**Mitotic checkpoint serine/threonine-protein kinase BUB1 (BUB1), Homo sapiens [O43683] (entries 1 to 176 of 353)**

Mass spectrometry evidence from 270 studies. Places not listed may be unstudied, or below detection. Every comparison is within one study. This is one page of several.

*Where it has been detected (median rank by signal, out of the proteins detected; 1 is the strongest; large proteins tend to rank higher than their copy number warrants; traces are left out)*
- SW1463 cells: rank 100 of 8600 (1 study)
- SEM cells: rank 440 of 8100 (1 study)
- OPM-2 cells: rank 690 of 8100 (1 study)
- VL-17A cells: rank 800 of 6100 (1 study)
- trophectoderm-like cells: rank 1000 of 8600 (1 study)
- LP-1 cells: rank 1100 of 8100 (1 study)
- A431/CCKBR cells: rank 790 of 3500 (1 study)
- 1321N1 cells: rank 1400 of 11000 (1 study)
- LS180 cells: rank 1900 of 11000 (1 study)
- embryoid bodies: rank 1800 of 7200 (1 study)
- KBM-7 cells: rank 2100 of 7500 (1 study)
- HL-60 cells: rank 2000 of 5900 (1 study)
- Flp-In 293 cells: rank 2400 of 7700 (1 study)
- A2780 cells: rank 2400 of 7600 (2 studies, 120 to 4700)
- AC16 cells: rank 2300 of 6500 (2 studies, 810 to 3800)
- HAP1 cells: rank 2400 of 7100 (9 studies, middle half 1400 to 3800)
- KM12L4a cells: rank 2200 of 5600 (1 study)
- RKO cells: rank 2500 of 7000 (3 studies, 2200 to 4000)
- HEL cells: rank 2300 of 5500 (1 study)
- MEL202 R625G-DEG cells: rank 2800 of 7900 (1 study)
- OCI-Ly1 cells: rank 2800 of 7900 (1 study)
- OVCAR-8 cells: rank 2500 of 6300 (2 studies, 1400 to 3600)
- Caki-1 cells: rank 1900 of 3400 (1 study)
- induced pluripotent stem cells: rank 3000 of 7800 (12 studies, middle half 1800 to 4100)
- MIA PaCa-2 cells: rank 2700 of 6500 (4 studies, 64 to 3400)
- blastocyst: rank 2600 of 5800 (1 study)
- HUVEC-CS cells: rank 2600 of 5900 (1 study)
- Merkel cell carcinoma xenograft tumor (Homo sapiens with Mus musculus): rank 3600 of 11000 (1 study)
- LM2 cells: rank 3000 of 7400 (1 study)
- K562 cells: rank 2900 of 7000 (14 studies, middle half 2400 to 4100)
- HEL92.1.7 cells: rank 2700 of 5800 (1 study)
- NCI-H929 cells: rank 3400 of 8500 (1 study)
- MM6 cells: rank 2800 of 5900 (1 study)
- U2OS cells: rank 3300 of 7800 (6 studies, 2500 to 6600)
- MDA-MB-468 cells: rank 3900 of 11000 (1 study)
- Flp-In T-REx 293 cells: rank 3500 of 8300 (1 study)
- THP-1 cells: rank 3000 of 6000 (4 studies, 100 to 3600)
- pluripotent stem cells: rank 2900 of 5600 (1 study)
- A375 cells: rank 3500 of 8100 (3 studies, 2100 to 4800)
- cancer cell lines: rank 3300 of 7300 (1 study)
- T-ALL cells: rank 3300 of 7500 (1 study)
- NALM-6 cells: rank 3500 of 8100 (1 study)
- Jurkat cells: rank 3200 of 7000 (8 studies, middle half 2400 to 4100)
- A549 cells (Homo sapiens with Simian adenovirus Y25 with Severe acute respiratory syndrome coronavirus 2): rank 3100 of 6400 (1 study)
- T-REx-293 cells: rank 3300 of 7100 (2 studies, 900 to 5700)
- testis: rank 3000 of 5700 (1 study)
- ALL-SIL cells: rank 2300 of 3300 (1 study)
- NT2-D1 cells: rank 2800 of 4800 (1 study)
- JJN-3 cells: rank 3700 of 8400 (1 study)
- embryonic stem cells: rank 3600 of 8100 (4 studies, 1200 to 4700)
- SNU-C5 cells (Homo sapiens with Escherichia coli): rank 3900 of 9100 (1 study)
- U937 cells: rank 3000 of 5400 (4 studies, 1600 to 4100)
- SNU-C5 cells: rank 3700 of 8000 (1 study)
- lymphoma cell lines: rank 3900 of 9100 (1 study)
- H9 embryonic stem cells: rank 2800 of 4600 (1 study)
- A673 cells: rank 3300 of 6300 (1 study)
- RPMI-8226 cells: rank 3300 of 6200 (2 studies, 3300 to 3400)
- 22Rv1 cells: rank 3300 of 6200 (2 studies, 1500 to 5100)
- cultured cancer cells: rank 3900 of 8300 (1 study)
- TIG-3 cells: rank 3500 of 6700 (1 study)
- A1847 cells: rank 2800 of 4400 (1 study)
- Ewing sarcoma cells: rank 3700 of 7300 (1 study)
- A549 cells: rank 3700 of 7400 (4 studies, 1100 to 5100)
- NCI-H23 cells: rank 3400 of 6100 (2 studies, 2000 to 4800)
- PANC-1 cells: rank 3700 of 7200 (4 studies, 1600 to 4200)
- SK-MEL-28 cells: rank 4600 of 11000 (1 study)
- D283 Med cells: rank 4300 of 9600 (1 study)
- HEK293T cells: rank 3700 of 7200 (17 studies, middle half 3000 to 4400)
- HCT116 cells: rank 3800 of 7200 (11 studies, middle half 3200 to 4000)
- MM.1S cells: rank 3700 of 7000 (3 studies, 3000 to 4100)
- Panc 10.05 cells: rank 3300 of 5500 (1 study)
- RS4;11 cells: rank 3400 of 5800 (1 study)
- 293T cells (Homo sapiens with Severe acute respiratory syndrome coronavirus 2): rank 3900 of 7600 (1 study)
- HT-1080 cells: rank 4300 of 8900 (1 study)
- MDA-MB-231 cells: rank 3700 of 6500 (10 studies, middle half 2800 to 4600)
- naive pluripotent stem cells: rank 3000 of 4300 (1 study)
- stem cell-derived cerebral organoids: rank 3400 of 5600 (1 study)
- HEK293 cells: rank 4000 of 7700 (17 studies, middle half 2700 to 4700)
- 293T cells: rank 4000 of 7600 (1 study)
- interventricular septum: rank 3400 of 5400 (1 study)
- SW480 cells: rank 4200 of 7900 (5 studies, 3800 to 4700)
- HMC3 cells: rank 4200 of 8100 (2 studies, 3400 to 5100)
- Mono-Mac-6 cells: rank 3700 of 6000 (1 study)
- A549-ACE2 cells: rank 3400 of 5100 (1 study)
- UT-7 cells: rank 3600 of 5900 (1 study)
- UM-UC-3 cells: rank 3400 of 5200 (1 study)
- OCI-AML5 cells: rank 3700 of 5900 (1 study)
- pancreatic cancer cells: rank 3800 of 6300 (1 study)
- LM3 cells: rank 3500 of 5300 (1 study)
- Huh7 cells: rank 4400 of 8200 (5 studies, 1300 to 6000)
- HaCaT cells: rank 4100 of 7100 (2 studies, 3700 to 4600)
- HT-29 cells: rank 4200 of 7100 (2 studies, 3700 to 4700)
- Huh7 cells (Homo sapiens with Severe acute respiratory syndrome coronavirus 2): rank 4300 of 7600 (1 study)
- SET-2 cells: rank 3800 of 5900 (1 study)
- HaCaT cells (Homo sapiens with Human alphaherpesvirus 1): rank 3800 of 5800 (1 study)
- SW1990 cells: rank 4200 of 7000 (1 study)
- Mast97 cells: rank 4700 of 8700 (1 study)
- KG-1 cells: rank 3900 of 6000 (1 study)
- cultured breast cell line: rank 4200 of 6900 (1 study)
- SIG-M5 cells: rank 3900 of 5800 (1 study)
- PLB-985 cells: rank 3900 of 5900 (1 study)
- OCI-AML2 cells: rank 4000 of 6100 (1 study)
- HEK293 Flp-In cells: rank 4700 of 8400 (1 study)
- ME-1 cells: rank 3900 of 5800 (1 study)
- gastric cancer cell lines: rank 4500 of 7500 (1 study)
- OV81.2 cells: rank 4400 of 7200 (1 study)
- SD-1 cells: rank 3900 of 5700 (1 study)
- LS1034 cells: rank 4600 of 7900 (1 study)
- NB4 cells: rank 4000 of 6000 (1 study)
- HCCLM3 cells: rank 4000 of 5800 (1 study)
- ovarian clear cell carcinoma cells: rank 4100 of 6100 (1 study)
- OCI-AML3 cells: rank 4100 of 6000 (1 study)
- placenta barrier model: rank 4500 of 7200 (1 study)
- EOL-1 cells: rank 4100 of 5900 (1 study)
- MAST109 cells: rank 5000 of 8700 (1 study)
- foreskin fibroblasts: rank 4500 of 7200 (1 study)
- BT-20 cells: rank 4800 of 8100 (1 study)
- MFM223 and MDA-MB-231 cells: rank 4500 of 6900 (1 study)
- SW620 cells: rank 4700 of 7300 (2 studies, 4100 to 5200)
- giant cell tumor of bone cells: rank 4600 of 7000 (1 study)
- MOLT-4 cells: rank 4300 of 6100 (1 study)
- GAMG cells: rank 4700 of 7400 (1 study)
- NCI-H1568 cells: rank 4700 of 7200 (1 study)
- osteosarcoma cells: rank 4700 of 7100 (1 study)
- neural progenitor cells: rank 4800 of 7500 (2 studies, 4800 to 4900)
- BLM cells: rank 5000 of 7700 (1 study)
- fibroblasts (Homo sapiens with Murine respirovirus): rank 4800 of 7300 (1 study)
- SH-SY5Y cells: rank 5300 of 8900 (2 studies, 4900 to 5800)
- NCI-H2030 cells: rank 5000 of 7900 (1 study)
- fibroblasts: rank 4900 of 7300 (1 study)
- 1BR3-hTERT cells: rank 4900 of 7400 (1 study)
- iPSC-derived cardiac cells: rank 4700 of 6800 (1 study)
- COR-L24 cells: rank 5500 of 8500 (1 study)
- RC-K8 cells: rank 5300 of 7800 (1 study)
- A431 cells: rank 5500 of 7900 (1 study)
- glioblastoma cells: rank 5900 of 8700 (2 studies, 4800 to 7000)

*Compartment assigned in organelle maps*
- actin cytoskeleton, cytosol (UniProt gives nucleus and chromosome): HEK293 cells

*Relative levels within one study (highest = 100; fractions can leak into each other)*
- HCC1937 cells 100, HCC1954 cells 90, LCC2 cells 77, HCC1187 cells 73, down to SK-BR-3 cells 52
- HCC38 cells 100, BT-20 cells 91, CAL-51 cells 85, SUM149PT cells 79, down to T47D cells 52
- MDA-MB-231 cells 100, HCC1599 cells 80, BT-549 cells 75, MDA-MB-468 cells 65, down to SUM185PE cells 41
- induced pluripotent stem cells 100, embryoid bodies 94, foreskin fibroblasts 27
- induced pluripotent stem cells 100, RKO cells 86, HT-29 cells 41
- embryonic stem cells 100, foreskin fibroblasts 60, embryoid bodies 52
- embryonic stem cells 100, foreskin fibroblasts 50, embryoid bodies 46
- HEL92.1.7 cells 100, MM6 cells 98, THP-1 cells 73, U-937 cells 69, down to HL-60 cells 17
- TANOUE cells 100, A3 cells 70, KARPAS-45 cells 65, Jurkat cells 63, down to MN-60 cells 28
- PANC-1 cells 100, Panc 10.05 cells 90, MIA PaCa-2 cells 87, SW1990 cells 54, down to AsPC-1 cells 8

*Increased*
- dBET6-resistant vs parental, in human A1847 ovarian cancer cells: 1.7× (n=4)
- thalidomide-degrader-resistant vs parental, in human A1847 ovarian cancer cells: 1.9× (n=4)
- EBV infection (2 days) vs uninfected, in primary B cells isolated from human peripheral blood and cultured: 2.2× (n=3)
- EBV infection (4 days) vs uninfected, in primary B cells isolated from human peripheral blood and cultured: 13× (n=3)
- EBV infection (7 days) vs uninfected, in primary B cells isolated from human peripheral blood and cultured: 11× (n=3)
- EBV infection (14 days) vs uninfected, in primary B cells isolated from human peripheral blood and cultured: 12× (n=3)
- EBV infection (28 days) vs uninfected, in primary B cells isolated from human peripheral blood and cultured: 9.5× (n=3)
- orthochromatic stage vs polychromatophilic stage, in FACS-sorted erythroid cells from in vitro differentiation of human CD34+ hematopoietic stem and progenitor cells: 2.6× (n=4)
- Sendai virus (8 h) vs uninfected, in human fibroblast cells: 1.4× (n=2)
- BRG1 knockout after 8 months vs early time point, in human HCT116 colorectal cancer cells: 1.6× (n=2)
- MG132 vs untreated, in wild type, in cytosolic fraction of human HEK293 cells: 1.7× (n=3)
- MG132 vs untreated, in Tim8b knockout, in cytosolic fraction of human HEK293 cells: 1.7× (n=3)
- MLN4924 (2 µM, 24 h) vs DMSO, in human HEK293T cells: 2× (n=3)
- chronic heat stress 39 °C for 1 day vs 37 °C, wild type, in human HEK293T cells: 2.9× (n=3)
- chronic heat stress 39 °C for 4 days vs 37 °C, wild type, in human HEK293T cells: 1.5× (n=3)
- chronic heat stress 39 °C for 1 day vs 37 °C, Hsp90α knockout, in human HEK293T cells: 1.8× (n=3)
- MG132 vs DMSO in complete medium, in human HEK293T cells: 3.3× (n=4)
- MLN4924 vs DMSO in complete medium, in human HEK293T cells: 2.4× (n=4)
- MG132 vs DMSO in cysteine-free medium, in human HEK293T cells: 2.4× (n=4)
- MLN4924 vs DMSO in cysteine-free medium, in human HEK293T cells: 1.8× (n=4)
- elesclomol with CuCl2 vs vehicle (DMSO), in human HT-1080 fibrosarcoma cells: 1.5× (n=3)
- NCGC-6782 (1 µM, 24 h) vs DMSO, in human HT-1080 cells: 3× (n=4)
- 6 h (S phase) vs 0 h after release from palbociclib arrest, in human hTERT-RPE-1 cells synchronised with palbociclib: 1.7× (n=2)
- 10 h (G2) vs 0 h after release from palbociclib arrest, in human hTERT-RPE-1 cells synchronised with palbociclib: 2.6× (n=2)
- 15 h (M/early G1) vs 0 h after release from palbociclib arrest, in human hTERT-RPE-1 cells synchronised with palbociclib: 2.7× (n=2)
- 8 uM Bortezomib (4 h) vs untreated, proliferative cells, in human IMR90 lung fibroblasts: 1.7× (n=4)
- 8 uM Bortezomib (4 h) vs untreated, senescent cells, in human IMR90 lung fibroblasts: 1.7× (n=4)
- iPSC 201B7 vs parental dermal fibroblasts, in human induced pluripotent stem cells 201B7 vs human dermal fibroblasts HDF1388 in culture: quantified only in iPSC (n=3)
- erdafitinib-resistant vs parental, in human JMSU1 bladder cancer cells: 1.8× (n=3)